## Small glutamine rich tetratricopeptide repeat containing alpha (SGTA), Gallus gallus [A0A1D5PBJ5]

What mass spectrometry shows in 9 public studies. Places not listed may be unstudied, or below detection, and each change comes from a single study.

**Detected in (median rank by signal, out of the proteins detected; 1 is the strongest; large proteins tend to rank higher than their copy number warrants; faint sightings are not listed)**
* brain | no. 310 of 6300 (1 study)
* midbrain | no. 850 of 5800 (1 study)
* embryonic fibroblasts | no. 570 of 2300 (1 study)
* bursa of Fabricius (Gallus gallus with Reticuloendotheliosis virus) | no. 1200 of 5600 (1 study)
* DT40 cells | no. 1300 of 5100 (2 studies, 630 to 1900)
* skeletal muscle | no. 610 of 1000 (1 study)
* breast muscle | no. 690 of 1300 (1 study)
* liver | no. 1100 of 3300 (2 studies, 750 to 1500)